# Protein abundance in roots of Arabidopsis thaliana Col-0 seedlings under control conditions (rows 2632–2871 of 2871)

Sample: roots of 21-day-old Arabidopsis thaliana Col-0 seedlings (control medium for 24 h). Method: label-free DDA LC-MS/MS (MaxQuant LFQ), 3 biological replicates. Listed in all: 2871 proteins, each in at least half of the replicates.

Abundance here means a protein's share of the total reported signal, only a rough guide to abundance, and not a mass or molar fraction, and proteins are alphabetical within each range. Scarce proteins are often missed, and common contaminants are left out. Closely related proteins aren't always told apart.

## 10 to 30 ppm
{"Gene": "ABCB6", "Accession": "Q8LPT1", "Protein name": "ABC transporter B family member 6"}
{"Gene": "ABCF3", "Accession": "Q8H0V6", "Protein name": "ABC transporter F family member 3"}
{"Gene": "ACO4", "Accession": "Q06588", "Protein name": "1-aminocyclopropane-1-carboxylate oxidase 4"}
{"Gene": "AK1", "Accession": "Q9LYU8", "Protein name": "Aspartokinase 1, chloroplastic"}
{"Gene": "ARAC5/ARAC3/ARAC4", "Accession": "Q38937", "Protein name": "Rac-like GTP-binding protein ARAC5"}
{"Gene": "ASPG1", "Accession": "Q9LS40", "Protein name": "Protein ASPARTIC PROTEASE IN GUARD CELL 1"}
{"Gene": "At1g16860", "Accession": "Q9FZ45", "Protein name": "Uncharacterized membrane protein At1g16860"}
{"Gene": "At1g21900", "Accession": "Q8RWM6", "Protein name": "Transmembrane emp24 domain-containing protein p24delta5"}
{"Gene": "At1g50920", "Accession": "Q9C6I8", "Protein name": "Nucleolar GTP-binding protein 1"}
{"Gene": "At1g61900", "Accession": "Q8GUI4", "Protein name": "Uncharacterized GPI-anchored protein At1g61900"}
{"Gene": "At1g63010", "Accession": "Q2V4F9", "Protein name": "SPX domain-containing membrane protein At1g63010"}
{"Gene": "AT2G20940", "Accession": "AT2G20940", "Protein name": "transmembrane protein%2C putative (DUF1279)"}
{"Gene": "AT2G26210", "Accession": "AT2G26210", "Protein name": "Ankyrin repeat family protein"}
{"Gene": "At2g40730", "Accession": "AT2G40730", "Protein name": "kinase family with ARM repeat domain-containing protein"}
{"Gene": "AT3G15180", "Accession": "AT3G15180", "Protein name": "ARM repeat superfamily protein"}
{"Gene": "At3g56060", "Accession": "AT3G56060", "Protein name": "Glucose-methanol-choline (GMC) oxidoreductase family protein"}
{"Gene": "At4g18030", "Accession": "Q94EJ6", "Protein name": "Probable methyltransferase PMT14"}
{"Gene": "AT5G01650", "Accession": "AT5G01650", "Protein name": "Tautomerase/MIF superfamily protein"}
{"Gene": "AT5G14260", "Accession": "AT5G14260", "Protein name": "Rubisco methyltransferase family protein"}
{"Gene": "At5g23575", "Accession": "AT5G23575", "Protein name": "Transmembrane CLPTM1 family protein"}
{"Gene": "BIA1", "Accession": "O23393", "Protein name": "BAHD acyltransferase BIA1"}
{"Gene": "BIG2", "Accession": "Q9LZX8", "Protein name": "Brefeldin A-inhibited guanine nucleotide-exchange protein 2"}
{"Gene": "BT1", "Accession": "Q9SUV1", "Protein name": "Adenine nucleotide transporter BT1, chloroplastic/mitochondrial"}
{"Gene": "CAR10", "Accession": "Q9ZVF1", "Protein name": "Protein C2-DOMAIN ABA-RELATED 10"}
{"Gene": "CAT1", "Accession": "Q96528", "Protein name": "Catalase-1"}
{"Gene": "CBP60B", "Accession": "Q9FKL6", "Protein name": "Calmodulin-binding protein 60 B"}
{"Gene": "CKL2/CKL8/CKL5/…", "Accession": "Q9CAI5", "Protein name": "Casein kinase 1-like protein 2"}
{"Gene": "CRD1", "Accession": "Q9M591", "Protein name": "Magnesium-protoporphyrin IX monomethyl ester [oxidative] cyclase, chloroplastic"}
{"Gene": "CUL4", "Accession": "Q8LGH4", "Protein name": "Cullin-4"}
{"Gene": "DPE1", "Accession": "Q9LV91", "Protein name": "4-alpha-glucanotransferase DPE1, chloroplastic/amyloplastic"}
{"Gene": "F6'H1", "Accession": "Q9LHN8", "Protein name": "Feruloyl CoA ortho-hydroxylase 1"}
{"Gene": "GLN1-4", "Accession": "Q9FMD9", "Protein name": "Glutamine synthetase cytosolic isozyme 1-4"}
{"Gene": "GRXS12", "Accession": "Q8LBS4", "Protein name": "Monothiol glutaredoxin-S12, chloroplastic"}
{"Gene": "GSNAP", "Accession": "Q9SPE5", "Protein name": "Gamma-soluble NSF attachment protein"}
{"Gene": "GTE4", "Accession": "Q9LNC4", "Protein name": "Transcription factor GTE4"}
{"Gene": "HOL2", "Accession": "O80562", "Protein name": "Probable thiol methyltransferase 1"}
{"Gene": "HSP90-4", "Accession": "O03986", "Protein name": "Heat shock protein 90-4"}
{"Gene": "MSI1", "Accession": "O22467", "Protein name": "Histone-binding protein MSI1"}
{"Gene": "NSN1", "Accession": "Q9M8Z5", "Protein name": "Guanine nucleotide-binding protein-like NSN1"}
{"Gene": "PAL1", "Accession": "P35510", "Protein name": "Phenylalanine ammonia-lyase 1"}
{"Gene": "PCNA", "Accession": "Q9M7Q7", "Protein name": "Proliferating cellular nuclear antigen 1"}
{"Gene": "PDAT1", "Accession": "Q9FNA9", "Protein name": "Phospholipid:diacylglycerol acyltransferase 1"}
{"Gene": "PGIP2", "Accession": "Q9M5J8", "Protein name": "Polygalacturonase inhibitor 2"}
{"Gene": "PHF1", "Accession": "Q8GYE0", "Protein name": "SEC12-like protein 1"}
{"Gene": "PSRP2", "Accession": "Q8VYM4", "Protein name": "Small ribosomal subunit protein cS22"}
{"Gene": "PUR2", "Accession": "P52420", "Protein name": "Phosphoribosylamine--glycine ligase, chloroplastic"}
{"Gene": "QCR7-2", "Accession": "F4JWS8", "Protein name": "Cytochrome b-c1 complex subunit 7-2, mitochondrial"}
{"Gene": "RABA4B/RABA4D", "Accession": "Q9SMQ6", "Protein name": "Ras-related protein RABA4b"}
{"Gene": "RGTA1", "Accession": "Q8VYB7", "Protein name": "Geranylgeranyl transferase type-2 subunit alpha 1"}
{"Gene": "RH21", "Accession": "P93008", "Protein name": "DEAD-box ATP-dependent RNA helicase 21"}
{"Gene": "RPT5B", "Accession": "O04019", "Protein name": "26S proteasome regulatory subunit 6A homolog B"}
{"Gene": "SDP6", "Accession": "Q9SS48", "Protein name": "Glycerol-3-phosphate dehydrogenase SDP6, mitochondrial"}
{"Gene": "SEC23D", "Accession": "Q9ZQH3", "Protein name": "Protein transport protein SEC23 D"}
{"Gene": "SEC3A", "Accession": "Q9SX85", "Protein name": "Exocyst complex component SEC3A"}
{"Gene": "SNX1", "Accession": "Q9FG38", "Protein name": "Sorting nexin 1"}
{"Gene": "SSL10", "Accession": "Q4V3D9", "Protein name": "Protein STRICTOSIDINE SYNTHASE-LIKE 10"}
{"Gene": "SYP51", "Accession": "Q9SA23", "Protein name": "Syntaxin-51"}
{"Gene": "TFCB", "Accession": "Q67Z52", "Protein name": "Tubulin-folding cofactor B"}
{"Gene": "TIM44-2", "Accession": "Q5XF06", "Protein name": "Mitochondrial import inner membrane translocase subunit TIM44-2"}
{"Gene": "URE", "Accession": "Q9SR52", "Protein name": "Urease"}
{"Gene": "UREG", "Accession": "O64700", "Protein name": "Urease accessory protein G"}

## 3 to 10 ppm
{"Gene or accession": "2ODDC23.1", "Accession": "Q84MB6", "Protein": "Homoarginine-6-hydroxylase 2-ODD-C23.1"}
{"Gene or accession": "5FCL", "Accession": "Q8L539", "Protein": "5-formyltetrahydrofolate cyclo-ligase, mitochondrial"}
{"Gene or accession": "ACBP4", "Accession": "Q9MA55", "Protein": "Acyl-CoA-binding domain-containing protein 4"}
{"Gene or accession": "AGD9", "Accession": "Q9FIQ0", "Protein": "Probable ADP-ribosylation factor GTPase-activating protein AGD9"}
{"Gene or accession": "AIG2LD", "Accession": "A8MRP2", "Protein": "AIG2-like protein D"}
{"Gene or accession": "AIR9", "Accession": "F4IIU4", "Protein": "187-kDa microtubule-associated protein AIR9"}
{"Gene or accession": "ALDH11A3", "Accession": "Q1WIQ6", "Protein": "NADP-dependent glyceraldehyde-3-phosphate dehydrogenase"}
{"Gene or accession": "AT1G02890", "Accession": "AT1G02890", "Protein": "AAA-type ATPase family protein"}
{"Gene or accession": "At1g03900", "Accession": "Q681Q7", "Protein": "Uncharacterized protein At1g03900"}
{"Gene or accession": "At1g04190", "Accession": "AT1G04190", "Protein": "Tetratricopeptide repeat (TPR)-like superfamily protein"}
{"Gene or accession": "At1g04420", "Accession": "AT1G04420", "Protein": "NAD(P)-linked oxidoreductase superfamily protein"}
{"Gene or accession": "AT1G07990", "Accession": "AT1G07990", "Protein": "SIT4 phosphatase-associated family protein"}
{"Gene or accession": "At1g09150", "Accession": "AT1G09150", "Protein": "pseudouridine synthase and archaeosine transglycosylase (PUA) domain-containing protein"}
{"Gene or accession": "At1g09310", "Accession": "AT1G09310", "Protein": "plant/protein (Protein of unknown function%2C DUF538)"}
{"Gene or accession": "At1g12200", "Accession": "Q9FWW9", "Protein": "Flavin-containing monooxygenase FMO GS-OX-like 2"}
{"Gene or accession": "At1g14060", "Accession": "AT1G14060", "Protein": "GCK domain-containing protein"}
{"Gene or accession": "At1g19110", "Accession": "AT1G19110", "Protein": "inter-alpha-trypsin inhibitor heavy chain-like protein"}
{"Gene or accession": "At1g20430", "Accession": "AT1G20430", "Protein": "Uncharacterized protein"}
{"Gene or accession": "At1g24050", "Accession": "AT1G24050", "Protein": "RNA-processing%2C Lsm domain-containing protein"}
{"Gene or accession": "At1g26850", "Accession": "B9DFI7", "Protein": "Probable methyltransferase PMT2"}
{"Gene or accession": "AT1G27760.2", "Accession": "AT1G27760.2", "Protein": "interferon-related developmental regulator family protein / IFRD protein family"}
{"Gene or accession": "At1g29470", "Accession": "Q6NPR7", "Protein": "Probable methyltransferase PMT24"}
{"Gene or accession": "At1g33680", "Accession": "AT1G33680", "Protein": "KH domain-containing protein"}
{"Gene or accession": "AT1G34220.2", "Accession": "AT1G34220.2", "Protein": "Regulator of Vps4 activity in the MVB pathway protein"}
{"Gene or accession": "AT1G44835", "Accession": "AT1G44835", "Protein": "YbaK/aminoacyl-tRNA synthetase-associated domain-containing protein"}
{"Gene or accession": "At1g47840", "Accession": "Q9FZG4", "Protein": "Hexokinase-like 1 protein"}
{"Gene or accession": "AT1G48210", "Accession": "AT1G48210", "Protein": "Protein kinase superfamily protein"}
{"Gene or accession": "At1g53430", "Accession": "C0LGG8", "Protein": "Probable LRR receptor-like serine/threonine-protein kinase At1g53430"}
{"Gene or accession": "At1g60070", "Accession": "Q9ZUI6", "Protein": "AP-1 complex subunit gamma-2"}
{"Gene or accession": "At1g65220", "Accession": "AT1G65220", "Protein": "ARM repeat superfamily protein"}
{"Gene or accession": "At1g66250", "Accession": "Q9C7U5", "Protein": "Glucan endo-1,3-beta-glucosidase 2"}
{"Gene or accession": "At1g67980", "Accession": "Q9C9W3", "Protein": "Putative caffeoyl-CoA O-methyltransferase At1g67980"}
{"Gene or accession": "AT1G72880", "Accession": "AT1G72880", "Protein": "Survival protein SurE-like phosphatase/nucleotidase"}
{"Gene or accession": "At1g77520", "Accession": "AT1G77520", "Protein": "O-methyltransferase family protein"}
{"Gene or accession": "At2g04410", "Accession": "AT2G04410", "Protein": "RPM1-interacting protein 4 (RIN4) family protein"}
{"Gene or accession": "AT2G18330", "Accession": "AT2G18330", "Protein": "AAA-type ATPase family protein"}
{"Gene or accession": "AT2G20560", "Accession": "AT2G20560", "Protein": "DNAJ heat shock family protein"}
{"Gene or accession": "AT2G22400", "Accession": "AT2G22400", "Protein": "S-adenosyl-L-methionine-dependent methyltransferases superfamily protein"}
{"Gene or accession": "AT2G25670", "Accession": "AT2G25670", "Protein": "(thale cress) hypothetical protein"}
{"Gene or accession": "At2g33630", "Accession": "AT2G33630", "Protein": "NAD(P)-binding Rossmann-fold superfamily protein"}
{"Gene or accession": "At2g34970", "Accession": "AT2G34970", "Protein": "Trimeric LpxA-like enzyme"}
{"Gene or accession": "AT2G45510.1", "Accession": "AT2G45510.1", "Protein": "cytochrome P450%2C family 704%2C subfamily A%2C polypeptide 2"}
{"Gene or accession": "At2g45640", "Accession": "O64644", "Protein": "Histone deacetylase complex subunit SAP18"}
{"Gene or accession": "AT2G47960.1", "Accession": "AT2G47960.1", "Protein": "trafficking protein particle complex subunit-like protein"}
{"Gene or accession": "At3g02910", "Accession": "Q9M8T3", "Protein": "Putative gamma-glutamylcyclotransferase At3g02910"}
{"Gene or accession": "AT3G06670.1", "Accession": "AT3G06670.1", "Protein": "binding protein"}
{"Gene or accession": "AT3G07180", "Accession": "AT3G07180", "Protein": "GPI transamidase component PIG-S-like protein"}
{"Gene or accession": "At3g07660", "Accession": "AT3G07660", "Protein": "flocculation protein (DUF1296)"}
{"Gene or accession": "AT3G07720.1", "Accession": "AT3G07720.1", "Protein": "Galactose oxidase/kelch repeat superfamily protein"}
{"Gene or accession": "At3g08930", "Accession": "Q9SR93", "Protein": "LIMR family protein At3g08930"}
{"Gene or accession": "At3g14220", "Accession": "Q9LJP2", "Protein": "GDSL esterase/lipase At3g14220"}
{"Gene or accession": "At3g15260", "Accession": "Q9LDA7", "Protein": "Probable protein phosphatase 2C 39"}
{"Gene or accession": "AT3G15690.1", "Accession": "AT3G15690.1", "Protein": "Single hybrid motif superfamily protein"}
{"Gene or accession": "At3g15890", "Accession": "Q9LSC2", "Protein": "PTI1-like tyrosine-protein kinase At3g15890"}
{"Gene or accession": "AT3G20800", "Accession": "AT3G20800", "Protein": "Cell differentiation%2C Rcd1-like protein"}
{"Gene or accession": "At3g23175", "Accession": "AT3G23175", "Protein": "HR-like lesion-inducing protein-like protein"}
{"Gene or accession": "AT3G24100.1", "Accession": "AT3G24100.1", "Protein": "Uncharacterized protein family SERF"}
{"Gene or accession": "At3g27950", "Accession": "Q9LII9", "Protein": "GDSL esterase/lipase At3g27950"}
{"Gene or accession": "AT3G44190", "Accession": "AT3G44190", "Protein": "FAD/NAD(P)-binding oxidoreductase family protein"}
{"Gene or accession": "AT3G51580", "Accession": "AT3G51580", "Protein": "transmembrane protein"}
{"Gene or accession": "At3g57940/At1g10490", "Accession": "Q9M2Q4", "Protein": "RNA cytidine acetyltransferase 2"}
{"Gene or accession": "AT4G04320", "Accession": "AT4G04320", "Protein": "malonyl-CoA decarboxylase family protein"}
{"Gene or accession": "At4g12300", "Accession": "AT4G12300", "Protein": "cytochrome P450%2C family 706%2C subfamily A%2C polypeptide 4"}
{"Gene or accession": "AT4G18070", "Accession": "AT4G18070", "Protein": "suppressor"}
{"Gene or accession": "AT4G24270", "Accession": "AT4G24270", "Protein": "EMBRYO DEFECTIVE 140"}
{"Gene or accession": "At4g24290", "Accession": "Q9STW5", "Protein": "MACPF domain-containing protein At4g24290"}
{"Gene or accession": "AT4G35360", "Accession": "AT4G35360", "Protein": "pantothenate kinase"}
{"Gene or accession": "AT4G36080", "Accession": "AT4G36080", "Protein": "Phosphatidylinositol 3- and 4-kinase family protein with FAT domain-containing protein"}
{"Gene or accession": "AT5G06260.3", "Accession": "AT5G06260.3", "Protein": "TLD-domain containing nucleolar protein"}
{"Gene or accession": "At5g06830", "Accession": "Q9FG23", "Protein": "CDK5RAP3 protein homolog"}
{"Gene or accession": "At5g08100", "Accession": "P50287", "Protein": "Isoaspartyl peptidase/L-asparaginase 1"}
{"Gene or accession": "At5g12410", "Accession": "AT5G12410", "Protein": "THUMP domain-containing protein"}
{"Gene or accession": "At5g35200", "Accession": "Q9LHS0", "Protein": "Putative clathrin assembly protein At5g35200"}
{"Gene or accession": "AT5G35430.1", "Accession": "AT5G35430.1", "Protein": "Tetratricopeptide repeat (TPR)-like superfamily protein"}
{"Gene or accession": "AT5G41970.1", "Accession": "AT5G41970.1", "Protein": "Metal-dependent protein hydrolase"}
{"Gene or accession": "AT5G43400.1", "Accession": "AT5G43400.1", "Protein": "plant/protein"}
{"Gene or accession": "At5g45160", "Accession": "Q9FKE9", "Protein": "Protein ROOT HAIR DEFECTIVE 3 homolog 2"}
{"Gene or accession": "At5g49555", "Accession": "AT5G49555", "Protein": "FAD/NAD(P)-binding oxidoreductase family protein"}
{"Gene or accession": "At5g49980", "Accession": "Q9LTX2", "Protein": "Transport inhibitor response 1-like protein"}
{"Gene or accession": "B''ALPHA", "Accession": "Q9XGR4", "Protein": "Serine/threonine protein phosphatase 2A regulatory subunit B''alpha"}
{"Gene or accession": "BHLH129", "Accession": "Q9ZW81", "Protein": "Transcription factor bHLH129"}
{"Gene or accession": "BSK3", "Accession": "Q8W4L3", "Protein": "Serine/threonine-protein kinase BSK3"}
{"Gene or accession": "CAS1", "Accession": "P38605", "Protein": "Cycloartenol synthase"}
{"Gene or accession": "CDA1", "Accession": "O65896", "Protein": "Cytidine deaminase 1"}
{"Gene or accession": "CDC48E", "Accession": "Q9LZF6", "Protein": "Cell division control protein 48 homolog E"}
{"Gene or accession": "CDSP32", "Accession": "Q9SGS4", "Protein": "Thioredoxin-like protein CDSP32, chloroplastic"}
{"Gene or accession": "CIA1", "Accession": "O80990", "Protein": "Protein CIA1"}
{"Gene or accession": "CIPK26", "Accession": "Q84VQ3", "Protein": "CBL-interacting serine/threonine-protein kinase 26"}
{"Gene or accession": "COG2", "Accession": "F4JRR1", "Protein": "Conserved oligomeric Golgi complex subunit 2"}
{"Gene or accession": "CPSF160", "Accession": "Q9FGR0", "Protein": "Cleavage and polyadenylation specificity factor subunit 1"}
{"Gene or accession": "CRK29", "Accession": "Q8S9L6", "Protein": "Cysteine-rich receptor-like protein kinase 29"}
{"Gene or accession": "CURT1D", "Accession": "Q8LDD3", "Protein": "Protein CURVATURE THYLAKOID 1D, chloroplastic"}
{"Gene or accession": "CYP708A2", "Accession": "Q8L7D5", "Protein": "Cytochrome P450 708A2"}
{"Gene or accession": "CYP79F2/CYP79F1", "Accession": "Q9FUY7", "Protein": "Hexahomomethionine N-hydroxylase"}
{"Gene or accession": "CYSD1", "Accession": "Q9S6Z7", "Protein": "Bifunctional L-3-cyanoalanine synthase/cysteine synthase D1"}
{"Gene or accession": "DCI1", "Accession": "Q9FHR8", "Protein": "Delta(3,5)-Delta(2,4)-dienoyl-CoA isomerase, peroxisomal"}
{"Gene or accession": "DDB1B", "Accession": "O49552", "Protein": "DNA damage-binding protein 1b"}
{"Gene or accession": "DGS1", "Accession": "Q8GUK1", "Protein": "Protein DGS1, mitochondrial"}
{"Gene or accession": "EDD1", "Accession": "Q8L785", "Protein": "Glycine--tRNA ligase, chloroplastic/mitochondrial 2"}
{"Gene or accession": "EIF4G", "Accession": "Q76E23", "Protein": "Eukaryotic translation initiation factor 4G"}
{"Gene or accession": "EXO84B", "Accession": "Q9LTB0", "Protein": "Exocyst complex component EXO84B"}
{"Gene or accession": "FTSZ2-1", "Accession": "O82533", "Protein": "Cell division protein FtsZ homolog 2-1, chloroplastic"}
{"Gene or accession": "GC1", "Accession": "Q9SJU9", "Protein": "Epimerase family protein SDR39U1 homolog, chloroplastic"}
{"Gene or accession": "GRDP1", "Accession": "Q9ZQ47", "Protein": "Glycine-rich domain-containing protein 1"}
{"Gene or accession": "GRH1", "Accession": "Q9ZR12", "Protein": "GRR1-like protein 1"}
{"Gene or accession": "GSTF14", "Accession": "Q9C6C8", "Protein": "Glutathione S-transferase F14"}
{"Gene or accession": "GSTF3", "Accession": "Q9SLM6", "Protein": "Glutathione S-transferase F3"}
{"Gene or accession": "GSTF6", "Accession": "P42760", "Protein": "Glutathione S-transferase F6"}
{"Gene or accession": "GSTU10", "Accession": "Q9CA57", "Protein": "Glutathione S-transferase U10"}
{"Gene or accession": "GSTU24", "Accession": "Q9SHH6", "Protein": "Glutathione S-transferase U24"}
{"Gene or accession": "HISN2", "Accession": "O82768", "Protein": "Histidine biosynthesis bifunctional protein hisIE, chloroplastic"}
{"Gene or accession": "HMGB1", "Accession": "O49595", "Protein": "High mobility group B protein 1"}
{"Gene or accession": "HMGB5", "Accession": "O49597", "Protein": "High mobility group B protein 5"}
{"Gene or accession": "IMPA6", "Accession": "Q9FWY7", "Protein": "Importin subunit alpha-6"}
{"Gene or accession": "JAL8", "Accession": "F4IB94", "Protein": "Jacalin-related lectin 8"}
{"Gene or accession": "KDSA2", "Accession": "Q6NQL4", "Protein": "2-dehydro-3-deoxyphosphooctonate aldolase 2"}
{"Gene or accession": "KIN14A", "Accession": "Q9LX99", "Protein": "Kinesin-like protein KIN-14A"}
{"Gene or accession": "LIF2", "Accession": "Q9ASP6", "Protein": "Heterogeneous nuclear ribonucleoprotein Q"}
{"Gene or accession": "LIP5", "Accession": "Q9SZ15", "Protein": "Protein HOMOLOG OF MAMMALIAN LYST-INTERACTING PROTEIN 5"}
{"Gene or accession": "LOX6", "Accession": "Q9CAG3", "Protein": "Lipoxygenase 6, chloroplastic"}
{"Gene or accession": "MDC12.19", "Accession": "Q6GKV1", "Protein": "Protein GET4"}
{"Gene or accession": "MOS14", "Accession": "Q8GUL2", "Protein": "Transportin MOS14"}
{"Gene or accession": "MOS4", "Accession": "Q949S9", "Protein": "Pre-mRNA-splicing factor SPF27 homolog"}
{"Gene or accession": "MSI2", "Accession": "O22468", "Protein": "WD-40 repeat-containing protein MSI2"}
{"Gene or accession": "NAA25", "Accession": "F4KEY9", "Protein": "N-terminal acetyltransferase B complex auxiliary subunit NAA25"}
{"Gene or accession": "NAPRT2/NAPRT1", "Accession": "Q84WV8", "Protein": "Nicotinate phosphoribosyltransferase 2"}
{"Gene or accession": "NBP35", "Accession": "Q8H1Q2", "Protein": "Cytosolic Fe-S cluster assembly factor NBP35"}
{"Gene or accession": "NCA1", "Accession": "Q9M2V1", "Protein": "Protein NCA1"}
{"Gene or accession": "NRPB2", "Accession": "P38420", "Protein": "DNA-directed RNA polymerase II subunit 2"}
{"Gene or accession": "NTMC2T6.1", "Accession": "Q93XX4", "Protein": "C2 domain-containing protein At1g53590"}
{"Gene or accession": "OEP80", "Accession": "Q9C5J8", "Protein": "Outer envelope protein 80, chloroplastic"}
{"Gene or accession": "OSCA1.8/OSCA1.3", "Accession": "Q9FVQ5", "Protein": "Hyperosmolality-gated Ca2+ permeable channel 1.8"}
{"Gene or accession": "OVA5", "Accession": "Q9LJE2", "Protein": "Lysine--tRNA ligase, chloroplastic/mitochondrial"}
{"Gene or accession": "PAO5", "Accession": "Q9SU79", "Protein": "Probable polyamine oxidase 5"}
{"Gene or accession": "PATROL1", "Accession": "Q8RX56", "Protein": "Protein unc-13 homolog"}
{"Gene or accession": "PBL36/PBL35", "Accession": "F4J0D2", "Protein": "Serine/threonine-protein kinase PBL36"}
{"Gene or accession": "PDIL5-1", "Accession": "Q8GYD1", "Protein": "Protein disulfide-isomerase 5-1"}
{"Gene or accession": "PDL2", "Accession": "Q6QJ72", "Protein": "Pterin-4-alpha-carbinolamine dehydratase 2, mitochondrial"}
{"Gene or accession": "PECT1", "Accession": "Q9ZVI9", "Protein": "Ethanolamine-phosphate cytidylyltransferase"}
{"Gene or accession": "PEX14", "Accession": "Q9FXT6", "Protein": "Peroxisomal membrane protein PEX14"}
{"Gene or accession": "PIP2-6", "Accession": "Q9ZV07", "Protein": "Probable aquaporin PIP2-6"}
{"Gene or accession": "POT7", "Accession": "Q9FY75", "Protein": "Potassium transporter 7"}
{"Gene or accession": "PPD6", "Accession": "Q9LXX5", "Protein": "PsbP domain-containing protein 6, chloroplastic"}
{"Gene or accession": "PRP19A", "Accession": "Q94BR4", "Protein": "Pre-mRNA-processing factor 19 homolog 1"}
{"Gene or accession": "PUB4", "Accession": "O22193", "Protein": "U-box domain-containing protein 4"}
{"Gene or accession": "PUB44", "Accession": "Q9LM76", "Protein": "U-box domain-containing protein 44"}
{"Gene or accession": "PUX10", "Accession": "Q9M0N1", "Protein": "Plant UBX domain-containing protein 10"}
{"Gene or accession": "PVA41", "Accession": "Q1ECE0", "Protein": "Vesicle-associated protein 4-1"}
{"Gene or accession": "PXN", "Accession": "O04200", "Protein": "Peroxisomal nicotinamide adenine dinucleotide carrier"}
{"Gene or accession": "RABG2", "Accession": "Q9SJ11", "Protein": "Ras-related protein RABG2"}
{"Gene or accession": "RACK1B", "Accession": "Q9C4Z6", "Protein": "Small ribosomal subunit protein RACK1y"}
{"Gene or accession": "RBOHD", "Accession": "Q9FIJ0", "Protein": "Respiratory burst oxidase homolog protein D"}
{"Gene or accession": "RFC1", "Accession": "Q9C587", "Protein": "Replication factor C subunit 1"}
{"Gene or accession": "RH14", "Accession": "Q8H136", "Protein": "DEAD-box ATP-dependent RNA helicase 14"}
{"Gene or accession": "RLP51", "Accession": "Q9SN38", "Protein": "Receptor-like protein 51"}
{"Gene or accession": "RPL11", "Accession": "Q9MAP3", "Protein": "Large ribosomal subunit protein uL11c"}
{"Gene or accession": "RPL15", "Accession": "P25873", "Protein": "Large ribosomal subunit protein uL15c"}
{"Gene or accession": "RPN9A", "Accession": "Q8RWF0", "Protein": "26S proteasome non-ATPase regulatory subunit 13 homolog A"}
{"Gene or accession": "rps11", "Accession": "P56802", "Protein": "Small ribosomal subunit protein uS11c"}
{"Gene or accession": "SMT2", "Accession": "Q39227", "Protein": "24-methylenesterol C-methyltransferase 2"}
{"Gene or accession": "SPT6", "Accession": "A8MS85", "Protein": "Transcription elongation factor SPT6 homolog"}
{"Gene or accession": "SYT4", "Accession": "A0JJX5", "Protein": "Synaptotagmin-4"}
{"Gene or accession": "THAS1", "Accession": "Q9FI37", "Protein": "Thalianol synthase 1"}
{"Gene or accession": "TOL2", "Accession": "Q9LNC6", "Protein": "TOM1-like protein 2"}
{"Gene or accession": "TPS9", "Accession": "Q9LRA7", "Protein": "Probable alpha,alpha-trehalose-phosphate synthase [UDP-forming] 9"}
{"Gene or accession": "TRM9", "Accession": "Q94A09", "Protein": "tRNA (carboxymethyluridine(34)-5-O)-methyltransferase"}
{"Gene or accession": "TRX9", "Accession": "Q9C9Y6", "Protein": "Thioredoxin H9"}
{"Gene or accession": "UGT71C2", "Accession": "O82382", "Protein": "UDP-glycosyltransferase 71C2"}
{"Gene or accession": "UGT73B5/UGT73B4", "Accession": "Q9ZQG4", "Protein": "UDP-glycosyltransferase 73B5"}
{"Gene or accession": "UGT74D1", "Accession": "Q9SKC5", "Protein": "UDP-glycosyltransferase 74D1"}
{"Gene or accession": "UPF2", "Accession": "F4IUX6", "Protein": "Regulator of nonsense transcripts UPF2"}
{"Gene or accession": "UPL3", "Accession": "Q6WWW4", "Protein": "E3 ubiquitin-protein ligase UPL3"}
{"Gene or accession": "VPS35C", "Accession": "A8R7K9", "Protein": "Vacuolar protein sorting-associated protein 35C"}
{"Gene or accession": "WDR12", "Accession": "Q9LF27", "Protein": "Ribosome biogenesis protein WDR12 homolog"}
{"Gene or accession": "WRKY1", "Accession": "Q9SI37", "Protein": "WRKY transcription factor 1"}
{"Gene or accession": "XDH1/XDH2", "Accession": "Q8GUQ8", "Protein": "Xanthine dehydrogenase 1"}

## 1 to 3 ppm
{"Gene": "SRG1", "Protein id": "Q39224", "Protein": "Protein SRG1"}
{"Gene": "SULTR1;1", "Protein id": "Q9SAY1", "Protein": "Sulfate transporter 1.1"}
{"Gene": "WIT1", "Protein id": "Q8L7E5", "Protein": "WPP domain-interacting tail-anchored protein 1"}